**Smad2 Mothers against decapentaplegic homolog 2 in Rattus norvegicus**

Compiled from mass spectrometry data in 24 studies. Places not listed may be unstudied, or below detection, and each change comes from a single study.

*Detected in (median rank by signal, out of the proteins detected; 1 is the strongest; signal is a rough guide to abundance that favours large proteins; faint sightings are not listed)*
- INS-1E cells	no. 1600 of 10000 (1 study)
- Sertoli cells	no. 1300 of 4400 (1 study)
- lung	no. 2300 of 7600 (2 studies, 2100 to 2500)
- spermatocytes	no. 1900 of 4300 (1 study)
- spermatids	no. 2100 of 4200 (1 study)
- PC12 cells	no. 2100 of 3700 (2 studies, 1800 to 2300)
- INS-1 cells	no. 2400 of 5000 (1 study)
- testis	no. 2600 of 5600 (1 study)
- kidney	no. 3200 of 7300 (3 studies, 2500 to 4600)
- thymus	no. 2500 of 3800 (1 study)
- cultured neuronal cells	no. 3300 of 6300 (1 study)
- NR8383 cells	no. 3300 of 6000 (1 study)
- primitive heart tube	no. 3800 of 7100 (1 study)
- medial prefrontal cortex	no. 3100 of 4500 (1 study)
- spinal cord	no. 3700 of 6200 (3 studies, 2900 to 4300)
- cardiomyocytes	no. 3500 of 5500 (1 study)
- hippocampus	no. 4300 of 8000 (3 studies, 3100 to 5300)
- heart primordium	no. 4200 of 7200 (1 study)
- neurointermediate lobe of pituitary	no. 4800 of 7400 (2 studies, 4500 to 5000)
- bone marrow mesenchymal stromal cells	no. 4900 of 7300 (1 study)

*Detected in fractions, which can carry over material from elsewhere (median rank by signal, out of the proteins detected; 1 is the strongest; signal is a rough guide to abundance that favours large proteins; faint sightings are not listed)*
- INS-1E cells, cytoplasm	no. 1000 of 6800 (1 study)

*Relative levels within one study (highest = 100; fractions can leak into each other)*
- lung 100, testis 82, kidney 81, skeletal muscle 31
- fractions of INS-1E cells: cytoplasm 100, whole 48, nucleus 18, membranes 16

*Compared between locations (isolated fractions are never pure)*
- cytoplasm vs total lysate [Rattus norvegicus INS-1E cells]: 1.6× higher (n=3)
- membrane fraction vs total lysate [Rattus norvegicus INS-1E cells]: 3.8× lower (n=3)
- nucleus vs total lysate [Rattus norvegicus INS-1E cells]: 2.8× lower (n=3)
- leg muscle vs kidney [Rattus norvegicus]: 2.1× lower (n=4)